queC (7-cyano-7-deazaguanine synthase), Escherichia coli [P77756]

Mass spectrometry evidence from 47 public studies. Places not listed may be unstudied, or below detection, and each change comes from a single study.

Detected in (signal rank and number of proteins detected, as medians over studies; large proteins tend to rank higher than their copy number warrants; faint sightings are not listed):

  cultured cells (Escherichia coli with Piromyces finnis) | rank 780 of 1600 (1 study)
  adhered cells | rank 620 of 950 (1 study)
  cultured cells (Escherichia coli with Escherichia virus T7) | rank 1100 of 2700 (1 study)
  cultured cells | rank 980 of 1900 (41 studies, middle half 870 to 1100)
  cultured cells (Escherichia coli with Escherichia phage hildybeyeler) | rank 1100 of 2400 (1 study)
  biofilm | rank 1200 of 2400 (1 study)

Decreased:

  periplasmic hGH production (DsbA signal peptide) vs empty vector [Escherichia coli W3110 Δrha cells carrying a rhamnose-inducible expression vector, grown in LB]: quantified only in empty vector (n=3)
  hfq deletion vs wild type [Escherichia coli K-12 MG1655 cells grown in Gutnick minimal medium and nitrogen-starved for 24 h]: 1.3x (n=3)
  5x rnpA49 amplification vs rnpA49 parent, both at 30 C [Escherichia coli K-12 MG1655 cultures]: 1.3x (n=2)

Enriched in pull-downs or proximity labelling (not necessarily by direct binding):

  Resc4 pull-down vs column without bait [soluble lysate of Escherichia coli on Ni-NTA columns]: quantified only in Resc4 bait (n=2)